# Protein content of visceral adipose tissue from non-obese human adults [1-224 of 1574]

Visceral (intra-abdominal) fat was collected from non-obese adults during elective abdominal surgery for benign disorders. They served as controls in a study of severe obesity. Proteins were extracted from beneath the lipid layer, twelve abundant serum proteins were depleted, and the digests were analysed by label-free LC-MS/MS.

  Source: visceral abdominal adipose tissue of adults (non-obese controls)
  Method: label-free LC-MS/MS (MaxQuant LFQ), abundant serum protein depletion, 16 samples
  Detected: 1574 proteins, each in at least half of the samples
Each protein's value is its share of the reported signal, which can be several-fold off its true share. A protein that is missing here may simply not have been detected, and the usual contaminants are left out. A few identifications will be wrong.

1. HBB (Hemoglobin subunit beta) [P68871]; 24%
2. HBA1 (Hemoglobin subunit alpha) [P69905]; 15%
3. VIM (Vimentin) [P08670]; 2.6%
4. FABP4 (Fatty acid-binding protein, adipocyte) [P15090]; 2%
5. ACTG1 (Actin, cytoplasmic 2) [P63261]; 1.9%
6. ADH1B (All-trans-retinol dehydrogenase [NAD(+)] ADH1B) [P00325]; 1.9%
7. HBD (Hemoglobin subunit delta) [P02042]; 1.7%
8. ANXA2/ANXA2P2 (Annexin A2) [P07355]; 1.1%
9. GAPDH (Glyceraldehyde-3-phosphate dehydrogenase) [P04406]; 1%
10. CBR3 (Carbonyl reductase [NADPH] 3) [O75828]; 0.94%
11. LUM (Lumican) [P51884]; 0.85%
12. GPD1 (Glycerol-3-phosphate dehydrogenase [NAD(+)], cytoplasmic) [P21695]; 0.63%
13. FABP5 (Fatty acid-binding protein 5) [Q01469]; 0.62%
14. ALDH2 (Aldehyde dehydrogenase, mitochondrial) [P05091]; 0.6%
15. AHNAK (Neuroblast differentiation-associated protein AHNAK) [Q09666]; 0.59%
16. ALDH1A1 (Aldehyde dehydrogenase 1A1) [P00352]; 0.59%
17. ANXA1 (Annexin A1) [P04083]; 0.57%
18. TKT (Transketolase) [P29401]; 0.55%
19. FASN (Fatty acid synthase) [P49327]; 0.52%
20. PPIA (Peptidyl-prolyl cis-trans isomerase A) [P62937]; 0.51%
21. ALDOA (Fructose-bisphosphate aldolase A) [P04075]; 0.5%
22. CALM3/CALM2/CALM1 (Calmodulin-3) [P0DP25]; 0.49%
23. YWHAZ (14-3-3 protein zeta/delta) [P63104]; 0.49%
24. CAT (Catalase) [P04040]; 0.47%
25. TAGLN (Transgelin) [Q01995]; 0.47%
26. PRDX2 (Peroxiredoxin-2) [P32119]; 0.46%
27. LDHB (L-lactate dehydrogenase B chain) [P07195]; 0.45%
28. ANXA5 (Annexin A5) [P08758]; 0.44%
29. CA1 (Carbonic anhydrase 1) [P00915]; 0.44%
30. SELENBP1 (Methanethiol oxidase) [Q13228]; 0.44%
31. GC (Vitamin D-binding protein) [P02774]; 0.42%
32. LGALS1 (Galectin-1) [P09382]; 0.41%
33. FHL1 (Four and a half LIM domains protein 1) [Q13642]; 0.4%
34. GPI (Glucose-6-phosphate isomerase) [P06744]; 0.4%
35. TPI1 (Triosephosphate isomerase) [P60174]; 0.4%
36. PRDX6 (Peroxiredoxin-6) [P30041]; 0.39%
37. TPM4 (Tropomyosin alpha-4 chain) [P67936]; 0.39%
38. TMSB4X (Thymosin beta-4) [P62328]; 0.38%
39. SOD1 (Superoxide dismutase [Cu-Zn]) [P00441]; 0.36%
40. PEBP1 (Phosphatidylethanolamine-binding protein 1) [P30086]; 0.34%
41. PRDX1 (Peroxiredoxin-1) [Q06830]; 0.34%
42. CP (Ceruloplasmin) [P00450]; 0.33%
43. DCN (Decorin) [P07585]; 0.31%
44. CKB (Creatine kinase B-type) [P12277]; 0.31%
45. LDHA (L-lactate dehydrogenase A chain) [P00338]; 0.3%
46. GSN (Gelsolin) [P06396]; 0.29%
47. TUBA1B (Tubulin alpha-1B chain) [P68363]; 0.29%
48. C3 (Complement C3) [P01024]; 0.29%
49. YWHAG (14-3-3 protein gamma) [P61981]; 0.29%
50. VCL (Vinculin) [P18206]; 0.29%
51. MDH1 (Malate dehydrogenase, cytoplasmic) [P40925]; 0.28%
52. ENO1 (Alpha-enolase) [P06733]; 0.28%
53. HADH (Hydroxyacyl-coenzyme A dehydrogenase, mitochondrial) [Q16836]; 0.27%
54. S100A6 (Protein S100-A6) [P06703]; 0.26%
55. AOC3 (Amine oxidase [copper-containing] 3) [Q16853]; 0.26%
56. HSP90AA1 (Heat shock protein HSP 90-alpha) [P07900]; 0.25%
57. LMNA (Prelamin-A/C) [P02545]; 0.25%
58. TUBB4B (Tubulin beta-4B chain) [P68371]; 0.25%
59. CAVIN1 (Caveolae-associated protein 1) [Q6NZI2]; 0.25%
60. PFN1 (Profilin-1) [P07737]; 0.25%
61. GSTP1 (Glutathione S-transferase P) [P09211]; 0.24%
62. ANXA6 (Annexin A6) [P08133]; 0.23%
63. AHSG (Alpha-2-HS-glycoprotein) [P02765]; 0.23%
64. EHD2 (EH domain-containing protein 2) [Q9NZN4]; 0.23%
65. ADIRF (Adipogenesis regulatory factor) [Q15847]; 0.22%
66. CALR (Calreticulin) [P27797]; 0.22%
67. P4HB (Protein disulfide-isomerase) [P07237]; 0.22%
68. ACTC1/ACTA1 (Actin, alpha cardiac muscle 1) [P68032]; 0.21%
69. HPX (Hemopexin) [P02790]; 0.21%
70. VCP (Transitional endoplasmic reticulum ATPase) [P55072]; 0.2%
71. CA2 (Carbonic anhydrase 2) [P00918]; 0.2%
72. ACTN4 (Alpha-actinin-4) [O43707]; 0.19%
73. HSPB1 (Heat shock protein beta-1) [P04792]; 0.19%
74. CS (Citrate synthase, mitochondrial) [O75390]; 0.19%
75. PGAM1 (Phosphoglycerate mutase 1) [P18669]; 0.19%
76. APOA4 (Apolipoprotein A-IV) [P06727]; 0.18%
77. IDH1 (Isocitrate dehydrogenase [NADP] cytoplasmic) [O75874]; 0.18%
78. ATP5F1B (ATP synthase F(1) complex subunit beta, mitochondrial) [P06576]; 0.18%
79. SPTBN1 (Spectrin beta chain, non-erythrocytic 1) [Q01082]; 0.18%
80. PGK1 (Phosphoglycerate kinase 1) [P00558]; 0.17%
81. BLVRB (Flavin reductase (NADPH)) [P30043]; 0.17%
82. SPTAN1 (Spectrin alpha chain, non-erythrocytic 1) [Q13813]; 0.17%
83. AMBP (Protein AMBP) [P02760]; 0.17%
84. TAGLN2 (Transgelin-2) [P37802]; 0.17%
85. MDH2 (Malate dehydrogenase, mitochondrial) [P40926]; 0.17%
86. HSP90B1 (Endoplasmin) [P14625]; 0.17%
87. YWHAE (14-3-3 protein epsilon) [P62258]; 0.16%
88. AKR1C1 (Aldo-keto reductase family 1 member C1) [Q04828]; 0.16%
89. PLIN1 (Perilipin-1) [O60240]; 0.15%
90. TPM1 (Tropomyosin alpha-1 chain) [P09493]; 0.15%
91. ADH5 (Alcohol dehydrogenase class-3) [P11766]; 0.15%
92. ACO2 (Aconitate hydratase, mitochondrial) [Q99798]; 0.15%
93. PDIA3 (Protein disulfide-isomerase A3) [P30101]; 0.15%
94. ECHS1 (Enoyl-CoA hydratase, mitochondrial) [P30084]; 0.15%
95. EEF1A1/EEF1A1P5 (Elongation factor 1-alpha 1) [P68104]; 0.14%
96. C4A (Complement C4-A) [P0C0L4]; 0.14%
97. ACAA2 (3-ketoacyl-CoA thiolase, mitochondrial) [P42765]; 0.14%
98. HSPB6 (Heat shock protein beta-6) [O14558]; 0.13%
99. TLN1 (Talin-1) [Q9Y490]; 0.13%
100. LAMC1 (Laminin subunit gamma-1) [P11047]; 0.13%
101. FLNA (Filamin-A) [P21333]; 0.13%
102. KNG1 (Kininogen-1) [P01042]; 0.13%
103. FAH (Fumarylacetoacetase) [P16930]; 0.13%
104. ALDH9A1 (4-trimethylaminobutyraldehyde dehydrogenase) [P49189]; 0.13%
105. H2BC4/H2BC12/H2BC13/… (Histone H2B type 1-C/E/F/G/I) [P62807]; 0.13%
106. HSPA1B/HSPA1A (Heat shock 70 kDa protein 1B) [P0DMV9]; 0.12%
107. RNH1 (Ribonuclease inhibitor) [P13489]; 0.12%
108. UBA1 (Ubiquitin-like modifier-activating enzyme 1) [P22314]; 0.12%
109. SRSF1 (Serine/arginine-rich splicing factor 1) [Q07955]; 0.12%
110. PRDX3 (Thioredoxin-dependent peroxide reductase, mitochondrial) [P30048]; 0.12%
111. HSPA5 (Endoplasmic reticulum chaperone BiP) [P11021]; 0.12%
112. PLIN4 (Perilipin-4) [Q96Q06]; 0.12%
113. PGM1 (Phosphoglucomutase-1) [P36871]; 0.11%
114. S100A11 (Protein S100-A11) [P31949]; 0.11%
115. HBG2 (Hemoglobin subunit gamma-2) [P69892]; 0.11%
116. ACO1 (Cytoplasmic aconitate hydratase) [P21399]; 0.11%
117. CES1 (Liver carboxylesterase 1) [P23141]; 0.11%
118. GLUD1/GLUD2 (Glutamate dehydrogenase 1, mitochondrial) [P00367]; 0.11%
119. CFB (Complement factor B) [P00751]; 0.11%
120. F2 (Prothrombin) [P00734]; 0.11%
121. ACSL1 (Long-chain-fatty-acid--CoA ligase 1) [P33121]; 0.11%
122. MSN (Moesin) [P26038]; 0.11%
123. GANAB (Neutral alpha-glucosidase AB) [Q14697]; 0.1%
124. CA3 (Carbonic anhydrase 3) [P07451]; 0.1%
125. CTSD (Cathepsin D) [P07339]; 0.1%
126. WDR1 (WD repeat-containing protein 1) [O75083]; 0.1%
127. ITIH2 (Inter-alpha-trypsin inhibitor heavy chain H2) [P19823]; 0.1%
128. KRT8 (Keratin, type II cytoskeletal 8) [P05787]; 0.099%
129. CFL1 (Cofilin-1) [P23528]; 0.096%
130. HSPE1 (10 kDa heat shock protein, mitochondrial) [P61604]; 0.096%
131. HSP90AB1 (Heat shock protein HSP 90-beta) [P08238]; 0.095%
132. ALDH1L1 (Cytosolic 10-formyltetrahydrofolate dehydrogenase) [O75891]; 0.094%
133. PARK7 (Parkinson disease protein 7) [Q99497]; 0.094%
134. PSAP (Prosaposin) [P07602]; 0.093%
135. NME2/NME2P1 (Nucleoside diphosphate kinase B) [P22392]; 0.091%
136. HNRNPA2B1 (Heterogeneous nuclear ribonucleoproteins A2/B1) [P22626]; 0.091%
137. S100A4 (Protein S100-A4) [P26447]; 0.091%
138. GDI2 (Rab GDP dissociation inhibitor beta) [P50395]; 0.09%
139. ECH1 (Delta(3,5)-Delta(2,4)-dienoyl-CoA isomerase, mitochondrial) [Q13011]; 0.089%
140. UGP2 (UTP--glucose-1-phosphate uridylyltransferase) [Q16851]; 0.088%
141. DBI (Acyl-CoA-binding protein) [P07108]; 0.088%
142. LAMA4 (Laminin subunit alpha-4) [Q16363]; 0.086%
143. ITIH4 (Inter-alpha-trypsin inhibitor heavy chain H4) [Q14624]; 0.086%
144. HSPA8 (Heat shock cognate 71 kDa protein) [P11142]; 0.086%
145. CD36 (Platelet glycoprotein 4) [P16671]; 0.085%
146. LAMB1 (Laminin subunit beta-1) [P07942]; 0.085%
147. CAP1 (Adenylyl cyclase-associated protein 1) [Q01518]; 0.082%
148. CRYAB (Alpha-crystallin B chain) [P02511]; 0.081%
149. TPM2 (Tropomyosin beta chain) [P07951]; 0.08%
150. S100A10 (Protein S100-A10) [P60903]; 0.076%
151. TALDO1 (Transaldolase) [P37837]; 0.076%
152. ACTN1 (Alpha-actinin-1) [P12814]; 0.075%
153. DPYSL2 (Dihydropyrimidinase-related protein 2) [Q16555]; 0.073%
154. RTN4 (Reticulon-4) [Q9NQC3]; 0.072%
155. ARHGDIA (Rho GDP-dissociation inhibitor 1) [P52565]; 0.07%
156. ESD (S-formylglutathione hydrolase) [P10768]; 0.069%
157. KRT19 (Keratin, type I cytoskeletal 19) [P08727]; 0.068%
158. HSPG2 (Basement membrane-specific heparan sulfate proteoglycan core protein) [P98160]; 0.068%
159. ATP1A1 (Sodium/potassium-transporting ATPase subunit alpha-1) [P05023]; 0.067%
160. EIF5A/EIF5AL1 (Eukaryotic translation initiation factor 5A-1) [P63241]; 0.067%
161. AKAP12 (A-kinase anchor protein 12) [Q02952]; 0.067%
162. YWHAB (14-3-3 protein beta/alpha) [P31946]; 0.065%
163. TXN (Thioredoxin) [P10599]; 0.065%
164. PDXK (Pyridoxal kinase) [O00764]; 0.065%
165. MAP4 (Microtubule-associated protein 4) [P27816]; 0.064%
166. ITIH1 (Inter-alpha-trypsin inhibitor heavy chain H1) [P19827]; 0.064%
167. NCL (Nucleolin) [P19338]; 0.064%
168. ALDH6A1 (Methylmalonate-semialdehyde/malonate-semialdehyde dehydrogenase [acylating], mitochondrial) [Q02252]; 0.063%
169. OGN (Mimecan) [P20774]; 0.063%
170. ACOT1 (Acyl-coenzyme A thioesterase 1) [Q86TX2]; 0.063%
171. CSRP1 (Cysteine and glycine-rich protein 1) [P21291]; 0.063%
172. A1BG (Alpha-1B-glycoprotein) [P04217]; 0.062%
173. PRELP (Prolargin) [P51888]; 0.062%
174. CAV1 (Caveolin-1) [Q03135]; 0.062%
175. EEF2 (Elongation factor 2) [P13639]; 0.062%
176. ATP5F1A (ATP synthase F(1) complex subunit alpha, mitochondrial) [P25705]; 0.061%
177. F13A1 (Coagulation factor XIII A chain) [P00488]; 0.061%
178. SLC4A1 (Band 3 anion transport protein) [P02730]; 0.061%
179. APOA1 (Apolipoprotein A-I) [P02647]; 0.06%
180. CALB2 (Calretinin) [P22676]; 0.06%
181. MYL6 (Myosin light polypeptide 6) [P60660]; 0.06%
182. CALD1 (Caldesmon) [Q05682]; 0.059%
183. HSPD1 (60 kDa heat shock protein, mitochondrial) [P10809]; 0.056%
184. DDT/DDTL (D-dopachrome decarboxylase) [P30046]; 0.056%
185. SPTA1 (Spectrin alpha chain, erythrocytic 1) [P02549]; 0.056%
186. GSTM3 (Glutathione S-transferase Mu 3) [P21266]; 0.055%
187. ALDOC (Fructose-bisphosphate aldolase C) [P09972]; 0.055%
188. HNRNPK (Heterogeneous nuclear ribonucleoprotein K) [P61978]; 0.055%
189. PLEC (Plectin) [Q15149]; 0.055%
190. H1-4 (Histone H1.4) [P10412]; 0.054%
191. DDAH2 (Putative hydrolase DDAH2) [O95865]; 0.054%
192. DLD (Dihydrolipoyl dehydrogenase, mitochondrial) [P09622]; 0.054%
193. GNAI2 (Guanine nucleotide-binding protein G(i) subunit alpha-2) [P04899]; 0.054%
194. SERPING1 (Plasma protease C1 inhibitor) [P05155]; 0.054%
195. MCAM (Cell surface glycoprotein MUC18) [P43121]; 0.053%
196. ALAD (Delta-aminolevulinic acid dehydratase) [P13716]; 0.053%
197. ACAT1 (Acetyl-CoA acetyltransferase, mitochondrial) [P24752]; 0.053%
198. ALB (Albumin) [P02768]; 0.053%
199. GATD3 (Glutamine amidotransferase-like class 1 domain-containing protein 3, mitochondrial) [P0DPI2]; 0.053%
200. CLIC1 (Chloride intracellular channel protein 1) [O00299]; 0.053%
201. H4C1 (Histone H4) [P62805]; 0.053%
202. LTA4H (Leukotriene A-4 hydrolase) [P09960]; 0.053%
203. CAVIN2 (Caveolae-associated protein 2) [O95810]; 0.052%
204. PLS3 (Plastin-3) [P13797]; 0.052%
205. HMGB1/HMGB1P1 (High mobility group protein B1) [P09429]; 0.052%
206. GNB1 (Guanine nucleotide-binding protein G(I)/G(S)/G(T) subunit beta-1) [P62873]; 0.052%
207. HADHA (Trifunctional enzyme subunit alpha, mitochondrial) [P40939]; 0.051%
208. PKM (Pyruvate kinase PKM) [P14618]; 0.051%
209. UQCRC1 (Cytochrome b-c1 complex subunit 1, mitochondrial) [P31930]; 0.051%
210. PRKAR2B (cAMP-dependent protein kinase type II-beta regulatory subunit) [P31323]; 0.051%
211. LASP1 (LIM and SH3 domain protein 1) [Q14847]; 0.051%
212. LIPE (Hormone-sensitive lipase) [Q05469]; 0.049%
213. PGD (6-phosphogluconate dehydrogenase, decarboxylating) [P52209]; 0.049%
214. CAPN2 (Calpain-2 catalytic subunit) [P17655]; 0.048%
215. ME1 (NADP-dependent malic enzyme) [P48163]; 0.048%
216. RBP4 (Retinol-binding protein 4) [P02753]; 0.048%
217. LAP3 (Cytosol aminopeptidase) [P28838]; 0.048%
218. RPSA (Small ribosomal subunit protein uS2) [P08865]; 0.047%
219. AKR1C2 (Aldo-keto reductase family 1 member C2) [P52895]; 0.047%
220. AKR1A1 (Aldo-keto reductase family 1 member A1) [P14550]; 0.047%
221. FTL (Ferritin light chain) [P02792]; 0.046%
222. NID1 (Nidogen-1) [P14543]; 0.046%
223. C9 (Complement component C9) [P02748]; 0.046%
224. DECR1 (2,4-dienoyl-CoA reductase [(3E)-enoyl-CoA-producing], mitochondrial) [Q16698]; 0.046%

Hemoglobin chains from residual blood lead the list, and the red-cell enzyme carbonic anhydrase 1 is also present. Plasma proteins such as ceruloplasmin, complement C3 and vitamin D-binding protein also remain after depletion. Adipocyte proteins such as FABP4, ADH1B, GPD1 and fatty acid synthase are prominent, and transgelin points to the vascular smooth muscle within the depot.